## MICOS complex subunit MIC60 (IMMT), Canis lupus [F6Y8P9]

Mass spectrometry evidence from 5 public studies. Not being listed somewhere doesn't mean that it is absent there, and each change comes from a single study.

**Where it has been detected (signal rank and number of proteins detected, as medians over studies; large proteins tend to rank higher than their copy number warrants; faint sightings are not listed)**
* MDCK cells (Canis lupus familiaris with Influenza A virus): #140 of 1300 (1 study)
* SI-6 cells (Canis lupus familiaris with Influenza A virus): #170 of 1300 (1 study)
* endothelial colony-forming cells: #820 of 7200 (1 study)
* mammary tumor: #710 of 2000 (1 study)

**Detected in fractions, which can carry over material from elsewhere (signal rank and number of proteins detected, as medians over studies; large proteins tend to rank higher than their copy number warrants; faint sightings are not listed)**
* distal colon, mucus: #390 of 3600 (1 study)
* proximal colon, mucus: #490 of 3200 (1 study)
* jejunum, mucus: #550 of 3500 (1 study)
* duodenum, mucus: #560 of 3300 (1 study)
* cecum, mucus: #570 of 2700 (1 study)
* ileum, mucus: #870 of 3100 (1 study)

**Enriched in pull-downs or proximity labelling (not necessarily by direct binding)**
* anti-GFP pull-downs from MDCK-C7 cells expressing tagged human claudins or GFP | claudin 10b pull-down vs GFP alone | 7.5-fold (n=4)
* anti-GFP pull-downs from MDCK-C7 cells expressing tagged human claudins or GFP | claudin 11 pull-down vs GFP alone | 2.4-fold (n=4)
* anti-GFP pull-downs from MDCK-C7 cells expressing tagged human claudins or GFP | claudin 12 pull-down vs GFP alone | 4.5-fold (n=4)
* anti-GFP pull-downs from MDCK-C7 cells expressing tagged human claudins or GFP | claudin 14 pull-down vs GFP alone | 2.4-fold (n=4); this study has 6 more such comparisons